NCU00935, PH domain-containing protein in Neurospora crassa

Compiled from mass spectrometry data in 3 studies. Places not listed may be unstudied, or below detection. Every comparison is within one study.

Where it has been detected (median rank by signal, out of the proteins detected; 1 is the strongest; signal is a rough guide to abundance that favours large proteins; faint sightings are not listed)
- cultured cells	rank 110 of 3200 (2 studies, 58 to 160)
- mycelium	rank 240 of 3600 (1 study)
- conidia	rank 480 of 3600 (1 study)